ABCC3 ATP-binding cassette sub-family C member 3, Homo sapiens

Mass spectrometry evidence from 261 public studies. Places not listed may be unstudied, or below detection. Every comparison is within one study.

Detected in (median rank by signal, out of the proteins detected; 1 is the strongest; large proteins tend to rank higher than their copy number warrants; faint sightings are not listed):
intestinal epithelial cell monolayers | no. 490 of 5500 (1 study)
enteroids | no. 620 of 6300 (1 study)
A549 cells (Homo sapiens with Influenza B virus) | no. 680 of 5300 (1 study)
proximal tubular epithelial cells | no. 770 of 6400 (1 study)
A549 cells (Homo sapiens with Simian adenovirus Y25 with Severe acute respiratory syndrome coronavirus 2) | no. 1000 of 6400 (1 study)
intestinal organoid monolayers (Homo sapiens with microbial community) | no. 1100 of 6300 (1 study)
pericytes | no. 1100 of 6500 (1 study)
induced hepatocytes | no. 1000 of 5900 (1 study)
adrenal gland | no. 1100 of 6300 (3 studies, 1000 to 1500)
SU.86.86 cells | no. 1200 of 7900 (1 study)
colon goblet cells | no. 1200 of 6800 (1 study)
NUGC-4 cells | no. 720 of 2300 (1 study)
jejunal enteroids | no. 1300 of 6700 (1 study)
A549 cells (Homo sapiens with Human adenovirus C serotype 5) | no. 1200 of 5600 (1 study)
exocrine pancreas parenchyma | no. 1300 of 5900 (1 study)
intestine | no. 920 of 2600 (1 study)
iPSC-derived astrocytes | no. 1400 of 6000 (2 studies, 400 to 2400)
pericytes (Homo sapiens with Human immunodeficiency virus 1 with Severe acute respiratory syndrome coronavirus 2) | no. 1500 of 6500 (1 study)
bile duct | no. 1300 of 4600 (1 study)
A549-hACE2 cells (Homo sapiens with Severe acute respiratory syndrome coronavirus 2) | no. 1600 of 6700 (1 study)
A549-hACE2 cells | no. 1600 of 6700 (1 study)
adrenal medulla | no. 950 of 2400 (1 study)
pericytes (Homo sapiens with Severe acute respiratory syndrome coronavirus 2) | no. 1600 of 6500 (1 study)
A549 cells (Homo sapiens with Severe acute respiratory syndrome coronavirus 2) | no. 1200 of 3600 (3 studies, 940 to 2300)
colon mucosa | no. 1200 of 3700 (4 studies, 1100 to 1400)
H441 cells | no. 1800 of 7600 (3 studies, 1300 to 3700)
pancreatic stroma | no. 1600 of 5300 (1 study)
pancreatic tumor epithelium | no. 1200 of 3200 (1 study)
colon organoids | no. 1600 of 5400 (2 studies, 380 to 2800)
Capan-2 cells | no. 1500 of 4900 (1 study)
A-498 cells | no. 1900 of 7400 (1 study)
MCF7-TR cells | no. 1300 of 3100 (1 study)
BT-474 cells | no. 2000 of 7700 (2 studies, 510 to 3500)
pancreatic ductal adenocarcinoma xenograft (Homo sapiens with Mus musculus) | no. 1200 of 2800 (1 study)
pancreas | no. 1700 of 5400 (2 studies, 1100 to 2200)
colorectal cancer organoid cells | no. 1600 of 4700 (2 studies)
A549 cells | no. 1900 of 6300 (27 studies, middle half 1200 to 2400)
H1944 cells | no. 1200 of 2700 (1 study)
colorectal adenoma | no. 1700 of 5200 (2 studies, 1600 to 1900)
QH cells | no. 1400 of 3500 (1 study)
liver spheroids | no. 1900 of 5900 (1 study)
granulosa cells | no. 1600 of 4600 (3 studies, 1100 to 2500)
NUGC cells | no. 1200 of 2200 (1 study)
SW1710 cells | no. 1200 of 2500 (1 study)
MCF10A cells | no. 2100 of 7300 (4 studies, 900 to 3800)
SW1463 cells | no. 2400 of 8600 (1 study)
A549 cells (Homo sapiens with Influenza A virus) | no. 2200 of 7100 (4 studies, 1100 to 2600)
hepatocytes | no. 1600 of 3500 (5 studies, 1200 to 2000)
patient-derived tumoroids | no. 2200 of 6600 (1 study)
colon | no. 1800 of 4400 (6 studies, 990 to 3100)
mammary xenograft tumor (Homo sapiens with Mus musculus) | no. 2400 of 8100 (1 study)
MDA-MB-231-LM2 cells | no. 2000 of 5600 (1 study)
A549-ACE2 cells (Homo sapiens with Severe acute respiratory syndrome coronavirus 2) | no. 2100 of 6000 (2 studies, 1200 to 3000)
A549-ACE2 cells | no. 2200 of 6000 (2 studies, 1100 to 3200)
HCCLM3 cells | no. 2100 of 5800 (1 study)
BT-20 cells | no. 2200 of 6000 (2 studies, 2000 to 2500)
astrocytes (Homo sapiens with Severe acute respiratory syndrome coronavirus 2) | no. 2200 of 5600 (1 study)
HT-29 cells | no. 2400 of 6800 (5 studies, 530 to 3000)
blood platelets | no. 1800 of 3700 (2 studies, 1300 to 2200)
transplanted colon organoids | no. 2000 of 4700 (1 study)
high-grade glioma | no. 2000 of 4600 (1 study)
astrocytes (Homo sapiens with Human immunodeficiency virus 1 with Severe acute respiratory syndrome coronavirus 2) | no. 2200 of 5600 (1 study)
colorectal tumor | no. 2300 of 6100 (3 studies, 2200 to 3300)
CFPAC-1 cells | no. 1400 of 2300 (1 study)
AsPC-1 cells | no. 2400 of 6700 (1 study)
SK-BR-3 cells | no. 2200 of 5600 (1 study)
U251 cells | no. 2200 of 5400 (3 studies, 2000 to 2300)
renal proximal tubular epithelial cells | no. 2600 of 7500 (1 study)
HPAF-II cells | no. 1800 of 3400 (2 studies, 830 to 2700)
liver | no. 2100 of 4900 (14 studies, middle half 1800 to 2600)
KGN cells | no. 2000 of 4100 (1 study)
renal proximal tubular epithelial cells (Homo sapiens with BK polyomavirus) | no. 2700 of 7500 (1 study)
astrocytes | no. 2300 of 5600 (1 study)
HepaRG cells | no. 1500 of 2400 (1 study)
pancreatic islets | no. 2200 of 4700 (1 study)
hepatocyte spheroids | no. 1800 of 3200 (3 studies, 1500 to 2100)
T47D cells | no. 2400 of 5600 (1 study)
iPSC-derived macrophages | no. 3200 of 9100 (1 study)
HFFF-TERT fibroblasts (Homo sapiens with human cytomegalovirus) | no. 2900 of 7300 (1 study)
SUM159PT cells | no. 2700 of 6400 (3 studies, 500 to 3900)
gastric cancer cell lines | no. 3000 of 7500 (1 study)
cervical squamous cell carcinoma cells | no. 2800 of 6300 (1 study)
THP-1 macrophages | no. 2200 of 4000 (2 studies, 480 to 4000)
cultured breast cell line | no. 3000 of 6900 (1 study)
valve interstitial cells | no. 3100 of 7600 (1 study)
SCaBER cells | no. 2600 of 5400 (1 study)
exocrine pancreas | no. 2800 of 5800 (2 studies, 1200 to 4300)
Caco-2 cells | no. 2900 of 6000 (2 studies, 2100 to 3600)
hepatocyte-like cells | no. 2100 of 3300 (1 study)
metastatic pancreatic ductal adenocarcinoma tumor | no. 3200 of 7000 (1 study)
LS180 cells | no. 4100 of 11000 (1 study)
MDA-MB-231 cells | no. 3200 of 6300 (6 studies, 1700 to 4700)
pancreatic tumor | no. 3700 of 8200 (2 studies, 3300 to 4000)
SNU-387 cells | no. 3200 of 6300 (2 studies, 2800 to 3700)
jejunal enterocytes | no. 3200 of 6200 (1 study)
monocyte-derived macrophages | no. 3200 of 6300 (2 studies, 2800 to 3700)
primary hepatocytes | no. 3100 of 5400 (2 studies, 2900 to 3200)
Huh7 cells | no. 3500 of 6800 (2 studies, 2900 to 4000)
DU145 cells | no. 3300 of 6000 (1 study)
keratinocytes | no. 2800 of 4300 (1 study)
A549-ACE2 cells (Homo sapiens with Severe acute respiratory syndrome-related coronavirus) | no. 3200 of 5700 (1 study)
HepG2 cells | no. 3900 of 8200 (7 studies, 1300 to 5400)
MCF7 cells | no. 3400 of 6400 (7 studies, 1100 to 6000)
Huh1 cells | no. 3300 of 5900 (2 studies, 2000 to 4600)
craniopharyngioma | no. 3100 of 5300 (1 study)
liver metastasis | no. 3600 of 7000 (1 study)
macrophages | no. 2700 of 3900 (1 study)
jejunal mucosa | no. 3500 of 6400 (1 study)
kidney cortex | no. 3400 of 6200 (1 study)
EGI-1 cells | no. 3400 of 5800 (1 study)
MDA-MB-468 cells | no. 3700 of 6700 (3 studies, 950 to 5200)
kidney tubulointerstitium | no. 3700 of 6800 (1 study)
PC-3 cells | no. 3900 of 7200 (4 studies, 2700 to 4800)
esophagus | no. 3500 of 5800 (3 studies, 1400 to 3500)
kidney | no. 3700 of 6400 (1 study)
kidney tubular epithelial cells | no. 4500 of 9200 (1 study)
GP2d cells | no. 3900 of 6700 (1 study)
SK-OV-3 cells | no. 3300 of 4800 (1 study)
SH-SY5Y cells | no. 4700 of 9500 (2 studies, 3300 to 6100)
HaCaT cells | no. 4400 of 8400 (3 studies, 4000 to 4700)
tumor | no. 3900 of 6200 (1 study)
KYSE-270 cells | no. 4500 of 8300 (1 study)
Panc 10.05 cells | no. 3800 of 5500 (1 study)
U2OS cells | no. 4800 of 8700 (1 study)
THP-1 macrophages (Homo sapiens with Vaccinia virus) | no. 4400 of 7200 (1 study)
PANC-1 cells | no. 4400 of 7100 (2 studies, 3200 to 5600)
DKFZ-BT66 cells | no. 4000 of 5700 (1 study)
peripheral blood leukemia cells | no. 4000 of 5800 (1 study)
induced neurons | no. 4700 of 7600 (1 study)
mesangial cells | no. 4500 of 6800 (1 study)
Calu-3 cells (Homo sapiens with Severe acute respiratory syndrome coronavirus 2) | no. 4800 of 7500 (2 studies, 4400 to 5200)
N/TERT-1 keratinocytes | no. 4700 of 6900 (1 study)
cancer cell lines | no. 4600 of 6600 (1 study)
urothelial cells (Homo sapiens with BK polyomavirus) | no. 5000 of 7500 (1 study)
ovarian tumor | no. 5500 of 8900 (1 study)
LS1034 cells | no. 5200 of 7900 (1 study)
urothelial cells | no. 5100 of 7500 (1 study)
ARPE-19 cells | no. 5400 of 8300 (1 study)
PSN1 cells | no. 5900 of 8900 (1 study)

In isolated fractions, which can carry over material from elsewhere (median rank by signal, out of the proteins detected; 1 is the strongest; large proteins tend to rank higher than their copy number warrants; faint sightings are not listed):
A549 cells, early endosomes (Homo sapiens with Influenza A virus) | no. 260 of 7400 (1 study)
A549 cells, late endosomes (Homo sapiens with Influenza A virus) | no. 300 of 7200 (1 study)
HaCaT cells, cell surface | no. 140 of 1100 (1 study)
HFFF-TERT fibroblasts, cell surface | no. 230 of 1900 (2 studies, 190 to 270)
COLO 205 cells, extracellular vesicles | no. 290 of 2100 (1 study)
Caco-2 cells, membranes | no. 350 of 2600 (1 study)
PANC-1 cells, cell surface | no. 280 of 1400 (1 study)
pancreatic stellate cells, cell surface | no. 380 of 1800 (1 study)
HT-29 cells, extracellular vesicles | no. 690 of 2300 (1 study)
SK-N-AS cells, plasma membrane | no. 1200 of 4400 (1 study)
glioblastoma cells, mitochondria-associated membranes | no. 1800 of 7500 (1 study)

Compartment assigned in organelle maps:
plasma membrane | U2OS cells

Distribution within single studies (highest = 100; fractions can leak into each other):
biliary tract cancer cell lines 100, kidney cancer cell lines 77, pancreas cancer cell lines 45, stomach cancer cell lines 37, down to haematopoietic and lymphoid cancer cell lines 12
HCC1937 cells 100, HCC70 cells 74, SK-BR-3 cells 50, BT-549 cells 48, down to HCC1954 cells 30
HCC38 cells 100, SUM149PT cells 51, BT-20 cells 49, MDA-MB-157 cells 44, down to T47D cells 22
MDA-MB-468 cells 100, MDA-MB-231 cells 67, HCC1937 cells 53, BT-549 cells 33, down to HCC2157 cells 22
hepatocytes 100, Kupffer cells 21, hepatic stellate cells 2
HT-29 cells 100, induced pluripotent stem cells 5, RKO cells 5
COG-LL-355h cells 100, MHH-CALL-4 cells 96, SUP-B15 cells 87, 380 cells 72, down to KARPAS-45 cells 15
SU.86.86 cells 100, KYSE-270 cells 9
Caco-2 cells membranes 100
SNU-387 cells 100, HuH-1 cells 50, HepG2 cells 43, SNU-182 cells 9, down to Huh7 cells 4
AsPC-1 cells 100, PANC-1 cells 53, Panc 10.05 cells 31, HPAC cells 25, down to SW1990 cells 7
A549 cells 100, MCF7 cells 22, U2OS cells 2, GAMG cells 1, down to Jurkat cells 1
SNU-387 cells 100, HuH-1 cells 51, HepG2 cells 44, SNU-182 cells 9, down to PH5CH-LTm cells 3

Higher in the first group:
human A375 melanoma cells; riboflavin-deficient vs 1 µM riboflavin medium, 144 h: 3.2× (n=5)
human A549 lung adenocarcinoma cells; dexamethasone (1 µM, 48 h) vs untreated: 1.5× (n=4)
human A549 lung carcinoma cells; 4 Gy ionizing radiation vs unirradiated, both PRDX6 knockdown: 1.8× (n=3)
human ASC/TERT1 adipose-derived mesenchymal stem cells carrying an empty vector; osteogenic induction for 14 days vs growth medium (day 0), mock control cells: 5.4× (n=3)
cultured human cells; STM METTL3 inhibitor vs DMSO: 1.6× (n=4)
human HT-1080 fibrosarcoma cells; RSL3 vs vehicle (DMSO): 1.4× (n=3)
human HT29 colorectal cancer cells; PHD2 and GSTP1 double knockout vs control: 2.5× (n=3)
human Huh7 cells; 10 µM DUBTAC A1 (48 h) vs DMSO: 3.6× (n=3)
proliferative early-passage human IMR90 lung fibroblasts; Inflachromene (5 days) vs untreated: 1.6× (n=3)
proliferative early-passage human IMR90 lung fibroblasts; serum starvation (0.01% FBS, 1 day) vs complete medium: 1.6× (n=3)
induced hepatocytes differentiated from human iPSCs in culture vs human induced pluripotent stem cells; induced hepatocytes vs iPSCs, both control: quantified only in iHep control (n=5)
human Ff-I01 iPSCs differentiated into hepatocyte-like cells in 2D culture; day 17 of differentiation vs day 0 iPSCs: 86× (n=2)
human Ff-I01 iPSCs differentiated into hepatocyte-like cells in 2D culture; day 21 of differentiation vs day 0 iPSCs: 130× (n=3)
liver tissue from patients with hepatocellular carcinoma; hepatocellular carcinoma tumor vs adjacent non-tumor tissue: 1.5× (n=124)
fresh-frozen tumour tissue from patients with liver or bile duct cancers; hepatocellular carcinoma vs intrahepatic cholangiocarcinoma on normal liver: 2.5× (n=6)
RIPA-soluble protein fraction of human liver tissue; severe alcohol-related hepatitis vs healthy liver: 1.6× (n=11)
RIPA-soluble protein fraction of human liver tissue; alcohol-related cirrhosis vs healthy liver: 1.7× (n=11)
membrane proteins from human lung adenocarcinoma cell lines; CL1-5 cell line vs CL1-0 cell line: quantified only in CL1-5 (n=3)
human MCF7 breast cancer cells; co-culture with MDA-MB-231 cells (24 h, Transwell) vs culture alone: 1.4× (n=3)
human MCF7 breast cancer cells; long-term estrogen-deprived (LTED) vs parental, both serum-starved and unstimulated: 1.6× (n=3)
human MDA-MB-231 triple-negative breast cancer cells; TR-57 (150 nM, 48 h) vs DMSO vehicle: 1.9× (n=11)
monocyte-derived myeloid cells from healthy human blood donors; CAF-induced MDSC vs immature dendritic cells: 1.8× (n=3)
human PANC-1 pancreatic cancer cells; RMC-7977 (168 h) vs DMSO: 1.7× (n=3)
human PC-3 prostate cancer cells; long-term zinc treatment vs untreated: 1.8× (n=3)
human PC3 prostate cancer cells vs human RWPE-1 benign prostate epithelial cells; PC3 prostate cancer cells vs benign RWPE-1 cells, both in MEM: 2.4× (n=3)
human PC3 cells; compound T (48 h) vs DMSO: 1.6× (n=3)
human PC-3 prostate cancer cells; β-boswellic acid (50 µM, 48 h) vs untreated: 1.6× (n=3)
human SW1222 colorectal cancer cells; hypoxia vs normoxia, both at pH 7.4: 2.1× (n=3)

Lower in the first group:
human A549-ACE2 cells; DZNep vs vehicle, SARS-CoV-2 infected: 1.6× (n=4)
adrenal gland tissue from children; adrenocortical tumour vs normal adrenal tissue: 3.1× (n=32)
extracellular vesicles isolated from the interstitium of human colon tissue; colon tumour vs non-tumour mucosa: 3.9× (n=10)
formalin-fixed paraffin-embedded tissue from colorectal cancer patients; primary colorectal cancer tumour vs normal colon tissue: 2.4× (n=16)
colon tissue of patients with metastatic colorectal cancer; primary colorectal carcinoma vs normal adjacent mucosa: 6.5× (n=4)
esophageal biopsies from humans; Barrett's esophagus vs normal esophagus: 1.7× (n=5)
immature hepatocytes (day 16 of differentiation) derived from human embryonic stem cells; HNF4A DNA-binding domain deletion vs wild type, at day 16: quantified only in Day 16 WT (n=4)
human HepG2 cells; PRMT6 knockout vs wild type: 1.9× (n=3)
human HFF-1 foreskin fibroblasts; HCMV infection (72 h) vs mock, in wild-type cells: 1.6× (n=4)
proliferative early-passage human IMR90 lung fibroblasts; DMAG-17 (3 days) vs untreated: 2× (n=3)
human IMR90 lung fibroblasts; replicative senescence vs proliferative cells: 1.9× (n=4)
intestinal biopsies (ileum or colon) from newly diagnosed, treatment-naive patients and healthy controls; Crohn's disease vs healthy control: 1.8× (n=67)
human jejunal enteroids derived from adult stem cells; apical-out suspension culture vs Matrigel culture, both in differentiation medium for 6 days: 1.9× (n=4)
early-stage non-small cell lung cancer tumours; squamous cell carcinoma vs adenocarcinoma: 2.2× (n=32)
early-stage non-small cell lung cancer tumours; large cell carcinoma vs adenocarcinoma: 1.5× (n=22)
early-stage non-small cell lung cancer tumours; large cell neuroendocrine carcinoma vs adenocarcinoma: 2.3× (n=10)
primary non-small cell lung tumours from patients; squamous cell carcinoma vs adenocarcinoma: 6.8× (n=24)
cytosolic fraction of human MB135 myoblasts with inducible PABPN1 Ala16; doxycycline-induced expanded PABPN1 (Ala16) vs vehicle: 2.1× (n=3)
human MDA-MB-231 breast cancer cells; PLXNB2 siRNA knockdown vs control siRNA, both as clusters: 1.5× (n=3)
laser-microdissected cells from formalin-fixed prostate tissue of a patient with signet ring cell carcinoma; signet ring carcinoma cells vs non-cancerous epithelial cells: 4.9× (n=3)
human PSN1 pancreatic cancer cells; JNJ-64619178 plus indisulam (96 h) vs DMSO: 3.5× (n=8)
human RPE1 cells arrested in G1 with palbociclib; palbociclib alone (enlarged) vs palbociclib plus Torin1 for 6 days: 3× (n=3)
human RPE1 cells arrested in G1 with palbociclib; enlarged cells vs contact-inhibited cells, both in palbociclib for 6 days: 4.5× (n=3)
in vitro differentiated human SGBS adipocytes; 10 µM TBBPS vs DMSO (4 days): 2× (n=4)
in vitro differentiated human SGBS adipocytes; rosiglitazone vs DMSO (8 days): 2× (n=3)
in vitro differentiated human SGBS adipocytes; 10 µM TBBPA vs DMSO (8 days): 1.7× (n=4)
in vitro differentiated human SGBS adipocytes; 10 µM TBBPS vs DMSO (8 days): 2.2× (n=4)
in vitro differentiated human SGBS adipocytes; 10 µM TCBPS vs DMSO (8 days): 2× (n=4)
human U251 glioblastoma cells; 10 µM ALGERNON (72 h) vs untreated: 1.8× (n=3)
human U251 glioblastoma cells under continuous temozolomide treatment; temozolomide for 21 days vs untreated: 1.6× (n=5)

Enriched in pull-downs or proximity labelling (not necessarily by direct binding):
anti-HA pull-downs from human A549 cells constitutively expressing HA-tagged proteins; HA-calnexin pull-down vs HA tag alone, mock-infected: quantified only in CNX mock (n=4)
anti-HA pull-downs from human A549 cells expressing HA-tagged viral proteins; HA-SARS-CoV-2 ORF3 pull-down vs control pull-down: 13× (n=4)
anti-HA pull-downs from human A549 cells expressing HA-tagged viral proteins; HA-SARS-CoV-2 NSP6 pull-down vs control pull-down: 5.2× (n=4)
streptavidin pull-downs of biotinylated proteins from CD9-knockout human A549 lung epithelial cells; CD9-TurboID vs cytosolic TurboID, 30 min biotin: 10× (n=3)
streptavidin pull-downs of biotinylated proteins from CD9-knockout human A549 lung epithelial cells; CD9-TurboID vs cytosolic TurboID, 60 min biotin: 11× (n=3)
streptavidin pull-downs of biotinylated proteins from CD9-knockout human A549 lung epithelial cells; CD9-TurboID vs cytosolic TurboID, 240 min biotin: 11× (n=3)
neutravidin pull-downs of clicked probe-labeled proteins from human epithelial cancer cells; x-alk-IAA probe with UV vs DMSO vehicle: 3.2× (n=4)
anti-galectin-9 immunoprecipitates from human monocyte-derived dendritic cells vs anti-IgG isotype control immunoprecipitates from human monocyte-derived dendritic cells; galectin-9 IP vs isotype IgG IP: quantified only in Gal9 IP (n=3)
streptavidin pull-downs from patient-derived glioblastoma culture U3047MG; endocytosed biotinylated capture vs control capture, hypoxia: 3.6× (n=3)

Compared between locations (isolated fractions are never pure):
Homo sapiens; primary adipocytes vs stromal vascular fraction: 4.4× lower (n=7)
Homo sapiens CD4+ T cells; nucleus vs cytosol, resting cells: 2.5× lower (n=3)
conditioned medium of human DiFi colorectal cancer cells grown in a 3D hollow-fiber bioreactor; non-vesicular fraction vs small EVs: quantified only in Small EVs (n=4)
Homo sapiens; hepatic stellate cells vs hepatocytes: 55× lower (n=3)
Homo sapiens; HepG2 cells vs PH5CH hepatocytes: 6.6× higher (n=3)
Homo sapiens; HT-29 cells vs iPSCs: 18× higher (n=3)
Homo sapiens; liver sinusoidal endothelial cells vs hepatocytes: quantified only in Hepatocytes (n=3)
Homo sapiens; ductal organoids vs exocrine tissue: 6.5× higher (n=2)
Homo sapiens; whole adipose tissue vs stromal vascular fraction: 6.6× lower (n=7)

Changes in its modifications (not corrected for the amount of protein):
S281 phosphorylation (O15438): human U251 glioblastoma cells; 10 µM L41 (72 h) vs untreated: 2.5× lower (n=4)
S884 phosphorylation (O15438): human U251 glioblastoma cells; 10 µM ALGERNON (72 h) vs untreated: 5.4× lower (n=4)
S908 phosphorylation (O15438): human ACHN kidney cancer cells with RICTOR shRNA vs human ACHN kidney cancer cells with scrambled shRNA; RICTOR shRNA vs scrambled shRNA, both after ionizing irradiation: 2.8× lower (n=4)
S908 phosphorylation (O15438): human BT-474 cells; 10% serum (10 min) vs untreated: 1.8× higher (n=4)
S908 phosphorylation (O15438): human cardiac myocytes (HCM) in culture; 10% serum (10 min) vs untreated: 53× higher (n=4)
S908 phosphorylation (O15438): human PANC-1 pancreatic carcinoma cells; vvDD-IL2 vaccinia virus infection vs mock: 1.4× higher (n=4)
S908 phosphorylation (O15438): human U251 glioblastoma cells; 10 µM ALGERNON (72 h) vs untreated: 1.6× lower (n=4)
S908 and/or S911 phosphorylation (O15438): human foreskin fibroblast HFF-1 cells; monkeypox virus infection (24 h) vs mock: 1.6× higher (n=5)
S911 phosphorylation (O15438): human BT-474 cells; 10% serum (10 min) vs untreated: 1.8× higher (n=4)
S911 phosphorylation (O15438): human cardiac myocytes (HCM) in culture; 10% serum (10 min) vs untreated: 61× higher (n=4)
S911 phosphorylation (O15438): human OE19 oesophageal adenocarcinoma cells; lapatinib (24 h) vs DMSO: 3× lower (n=3)
S911 phosphorylation (O15438): human U251 glioblastoma cells; 10 µM L41 (72 h) vs untreated: 1.7× lower (n=4)
S911 phosphorylation (O15438): human U251 glioblastoma cells; 10 µM ALGERNON (72 h) vs untreated: 1.5× lower (n=4)
S912 phosphorylation (O15438): human U251 glioblastoma cells; 10 µM ALGERNON (72 h) vs untreated: 3.2× lower (n=4)
T882 phosphorylation (O15438): human OVCAR5 ovarian cancer cells; cisplatin for 24 h vs untreated, V5-CT45 cells: quantified only in CT45 untreated (n=4)
T887 phosphorylation (O15438): human U251 glioblastoma cells; 10 µM ALGERNON (72 h) vs untreated: 5.1× lower (n=4)
Y897 phosphotyrosine (O15438): orthotopic xenograft tumours of human HPAF-II pancreatic cancer cells in NSG mice; ETC-159 (56 h) vs vehicle: quantified only in vehicle (n=5)